# Homo sapiens MEF2D, Myocyte-specific enhancer factor 2D [Q14814] (entries 1 to 159 of 319)

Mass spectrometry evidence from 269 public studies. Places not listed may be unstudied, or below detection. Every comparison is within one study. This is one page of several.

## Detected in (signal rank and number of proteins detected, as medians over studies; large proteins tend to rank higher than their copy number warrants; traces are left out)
- NCI-H929 cells — rank 530 of 8500 (1 study)
- THP-1 cells — rank 940 of 4800 (16 studies, middle half 750 to 1300)
- OCI-AML2 cells — rank 1100 of 5200 (2 studies, 820 to 1400)
- OCI-AML3 cells — rank 1100 of 4300 (3 studies, 660 to 1100)
- SIG-M5 cells — rank 1200 of 5800 (1 study)
- THP-1 cells (Homo sapiens with Semliki Forest virus) — rank 1200 of 4900 (1 study)
- OCI-AML5 cells — rank 1400 of 5900 (1 study)
- OPM-2 cells — rank 1600 of 8100 (1 study)
- PL-21 cells — rank 1400 of 5700 (1 study)
- Mono-Mac-6 cells — rank 1500 of 6000 (1 study)
- LP-1 cells — rank 1800 of 8100 (1 study)
- EOL-1 cells — rank 1600 of 5900 (1 study)
- AMO-1 cells — rank 1100 of 2600 (1 study)
- SEM cells — rank 2000 of 8100 (1 study)
- MM6 cells — rank 1800 of 5900 (1 study)
- MV4-11 cells — rank 1900 of 6300 (6 studies, 1300 to 2800)
- THP-1 macrophages — rank 1900 of 5500 (6 studies, 1400 to 2900)
- HMy2.C1R cells — rank 2300 of 7700 (1 study)
- D283 Med cells — rank 2600 of 9600 (1 study)
- RS4;11 cells — rank 2200 of 5800 (1 study)
- MD55A3 cells — rank 2500 of 7700 (1 study)
- ML-2 cells — rank 2200 of 5800 (1 study)
- THP-1 cells (Homo sapiens with Mycobacterium marinum) — rank 1600 of 3100 (1 study)
- articular chondrocytes — rank 2500 of 7200 (1 study)
- DU145 cells — rank 2500 of 6200 (2 studies, 770 to 4200)
- NALM-6 cells — rank 2900 of 8100 (1 study)
- bone marrow plasma cells — rank 2500 of 5900 (1 study)
- MOLM-13 cells — rank 2800 of 7600 (2 studies, 2000 to 3700)
- soleus muscle — rank 2500 of 5800 (1 study)
- NB4 cells — rank 2500 of 6000 (1 study)
- MM.1S cells — rank 2500 of 5900 (5 studies, 2100 to 5000)
- skin fibroblasts — rank 2800 of 7300 (2 studies, 2500 to 3200)
- Merkel cell carcinoma xenograft tumor (Homo sapiens with Mus musculus) — rank 3400 of 11000 (1 study)
- melanoma cells — rank 2900 of 7400 (1 study)
- U1 cells (Homo sapiens with Human immunodeficiency virus 1) — rank 2700 of 6400 (1 study)
- skeletal muscle fibers — rank 1900 of 3200 (1 study)
- dentate gyrus — rank 2400 of 4900 (1 study)
- fibroblasts (Homo sapiens with Human betaherpesvirus 5) — rank 2800 of 6900 (1 study)
- MEL202 R625G-DEG cells — rank 3100 of 7900 (1 study)
- CD8+ CAR-T cells — rank 2700 of 6400 (1 study)
- lymphoma cell lines — rank 3300 of 9100 (1 study)
- OCI-Ly1 cells — rank 3100 of 7900 (1 study)
- MFM223 and MDA-MB-231 cells — rank 2900 of 6900 (1 study)
- RERF-LC-KJ cells — rank 2000 of 3300 (1 study)
- SKM-1 cells — rank 2700 of 6000 (1 study)
- SUM159PT cells — rank 2900 of 6400 (1 study)
- giant cell tumor of bone cells — rank 3000 of 7000 (1 study)
- JJN-3 cells — rank 3300 of 8400 (1 study)
- Burkitt lymphoma tumor — rank 2500 of 4900 (1 study)
- NB1 cells — rank 3400 of 8300 (2 studies, 3000 to 3700)
- NCI-H2030 cells — rank 2900 of 6200 (1 study)
- head and neck squamous cell carcinoma tumor — rank 3600 of 9200 (1 study)
- AML cells — rank 2900 of 5800 (4 studies, 2100 to 4100)
- RPMI-8226 cells — rank 3000 of 6200 (2 studies, 2800 to 3100)
- A375R cells — rank 2900 of 5600 (1 study)
- THP-1 macrophages (Homo sapiens with Vaccinia virus) — rank 3400 of 7200 (1 study)
- 3D bone model — rank 2300 of 3300 (1 study)
- 451Lu cells — rank 2500 of 4000 (1 study)
- SD-1 cells — rank 3100 of 5700 (1 study)
- cultured cancer cells — rank 3800 of 8300 (1 study)
- HT-1080 cells — rank 3800 of 8200 (3 studies, 2100 to 4300)
- MCF10A cells — rank 3600 of 7300 (4 studies, 1300 to 4800)
- ovarian clear cell carcinoma cells — rank 3300 of 6100 (1 study)
- SK-N-BE(2) cells — rank 3500 of 6800 (2 studies, 3100 to 3800)
- RC-K8 cells — rank 3700 of 7800 (1 study)
- prostate cancer cells — rank 4200 of 9600 (1 study)
- HD-MB03 cells — rank 2800 of 4300 (2 studies, 2500 to 3200)
- Kasumi-1 cells — rank 2900 of 4500 (2 studies, 2000 to 3800)
- aortic endothelial cells — rank 4000 of 8600 (1 study)
- fibroblasts (Homo sapiens with Murine respirovirus) — rank 3700 of 7300 (1 study)
- U2OS cells — rank 3800 of 7400 (7 studies, 3300 to 5300)
- liver endothelial cells — rank 4100 of 8400 (1 study)
- MNT-1 cells — rank 3400 of 5800 (2 studies, 2200 to 4600)
- cardiac endothelial cells — rank 4100 of 8400 (1 study)
- peripheral blood AML blasts — rank 3300 of 5500 (1 study)
- A549-ACE2 cells — rank 3500 of 6300 (1 study)
- A549-ACE2 cells (Homo sapiens with Severe acute respiratory syndrome coronavirus 2) — rank 3600 of 6300 (1 study)
- A2780 cells — rank 3900 of 7600 (2 studies, 3600 to 4100)
- U937 cells — rank 3400 of 5700 (2 studies, 3100 to 3700)
- ME-1 cells — rank 3400 of 5800 (1 study)
- LNCaP AI cells — rank 3700 of 6700 (1 study)
- pancreatic islets — rank 3800 of 6900 (1 study)
- HUVEC — rank 4200 of 8500 (3 studies, 4000 to 4300)
- bone marrow mesenchymal stem cells — rank 3800 of 7100 (1 study)
- blood outgrowth endothelial cells — rank 4200 of 8300 (1 study)
- LX-2 cells — rank 3900 of 7300 (2 studies, 3000 to 4900)
- 22Rv1 cells — rank 3200 of 4900 (3 studies, 2100 to 3400)
- JeKo-1 cells — rank 3400 of 5500 (1 study)
- kidney endothelial cells — rank 4200 of 8500 (1 study)
- fibroblasts — rank 3900 of 7000 (2 studies, 3600 to 4200)
- A375 cells — rank 3800 of 6800 (7 studies, 3100 to 5600)
- leukemic stem/progenitor cells — rank 4100 of 7800 (1 study)
- brain endothelial cells — rank 4300 of 8500 (1 study)
- embryonic stem cells — rank 3900 of 7200 (1 study)
- Jurkat cells — rank 4000 of 7200 (4 studies, 3600 to 5500)
- LM2 cells — rank 3900 of 7100 (1 study)
- osteosarcoma cells — rank 3900 of 7100 (1 study)
- colon goblet cells — rank 3900 of 6800 (1 study)
- lung endothelial cells — rank 4400 of 8500 (1 study)
- Ramos cells — rank 3900 of 6600 (3 studies, 2900 to 4200)
- cancer cell lines — rank 4100 of 7300 (1 study)
- peripheral blood mononuclear cells — rank 3800 of 6300 (2 studies, 3700 to 3900)
- lung — rank 4800 of 9800 (2 studies, 4100 to 5400)
- DAOY cells — rank 4100 of 7000 (1 study)
- LNCaP cells — rank 4600 of 8800 (1 study)
- SK-MEL-28 cells — rank 4100 of 7000 (2 studies, 2000 to 6100)
- A549 cells — rank 4200 of 7500 (11 studies, middle half 3600 to 4400)
- exocrine pancreas — rank 4000 of 6700 (1 study)
- mesenchymal stem cells — rank 4300 of 7500 (1 study)
- HT-29 cells — rank 4500 of 8300 (4 studies, 2400 to 4700)
- UT-7 cells — rank 3800 of 5900 (1 study)
- MDA-MB-468 cells — rank 5200 of 11000 (1 study)
- A549 cells (Homo sapiens with Influenza A virus) — rank 4700 of 8800 (2 studies, 4600 to 4800)
- WM239A cells — rank 4200 of 7200 (1 study)
- LM3 cells — rank 3700 of 5300 (1 study)
- ARPE-19 cells — rank 4600 of 8300 (1 study)
- SH-SY5Y cells — rank 4900 of 9400 (5 studies, 4100 to 5600)
- HAP1 cells — rank 4400 of 7600 (1 study)
- hippocampus — rank 3700 of 5300 (1 study)
- NCI-H1568 cells — rank 4300 of 7200 (1 study)
- Caco-2 cells (Homo sapiens with Severe acute respiratory syndrome coronavirus 2) — rank 4400 of 7400 (1 study)
- 1321N1 cells — rank 5300 of 11000 (1 study)
- Flp-In 293 cells — rank 4400 of 7700 (1 study)
- RKO cells — rank 4300 of 7000 (3 studies, 4100 to 4700)
- GP2d cells — rank 4000 of 6200 (1 study)
- HEK293T cells — rank 4700 of 8600 (4 studies, 3800 to 5400)
- HL-60 cells — rank 3900 of 5900 (1 study)
- TT cells — rank 4600 of 8100 (1 study)
- BT-549 cells — rank 4400 of 7500 (1 study)
- osteoblasts — rank 4400 of 7100 (1 study)
- KG-1a cells — rank 4000 of 6000 (1 study)
- MCF-7 cells — rank 4800 of 8600 (3 studies, 3600 to 5800)
- HCT116 cells — rank 4700 of 8100 (8 studies, middle half 3900 to 5000)
- H1299 cells — rank 4500 of 7500 (2 studies)
- Caco-2 cells — rank 4500 of 7400 (1 study)
- hTERT RPE-1 cells — rank 4600 of 7800 (2 studies, 3900 to 5300)
- KYSE-270 cells — rank 4800 of 8300 (1 study)
- MDA-MB-231 cells — rank 4600 of 7700 (5 studies, 3900 to 6100)
- HFFF-TERT fibroblasts (Homo sapiens with Human betaherpesvirus 5) — rank 4700 of 7800 (1 study)
- Calu-3 cells — rank 4600 of 7400 (1 study)
- CD34+ hematopoietic stem/progenitor cells — rank 4400 of 7000 (1 study)
- BJ-5ta cells — rank 4300 of 6400 (1 study)
- PC-3 cells — rank 4900 of 8300 (2 studies)
- ovarian tumor — rank 4600 of 7300 (1 study)
- Calu-3 cells (Homo sapiens with Severe acute respiratory syndrome coronavirus 2) — rank 4700 of 7400 (1 study)
- A549 cells (Homo sapiens with Simian adenovirus Y25 with Severe acute respiratory syndrome coronavirus 2) — rank 4400 of 6400 (1 study)
- HFFF-TERT fibroblasts (Homo sapiens with human cytomegalovirus) — rank 4700 of 7300 (1 study)
- K562 cells — rank 4900 of 7900 (4 studies, 3900 to 5600)
- A-498 cells — rank 4800 of 7400 (1 study)
- induced neurons — rank 4900 of 7800 (2 studies, 3300 to 6500)
- Huh7 cells — rank 4900 of 7800 (6 studies, 1200 to 6200)
- SU.86.86 cells — rank 5000 of 7900 (1 study)
- mobilized peripheral blood CD34+ cells — rank 5100 of 8300 (1 study)
- K029A cells — rank 4600 of 6600 (1 study)
- H441 cells — rank 5000 of 7700 (2 studies, 4900 to 5000)
- SK-MEL-2 cells — rank 4600 of 6600 (1 study)
- BLM cells — rank 5000 of 7700 (1 study)
- MelJuSo cells — rank 4600 of 6700 (1 study)
- A549-hACE2 cells — rank 4700 of 6700 (1 study)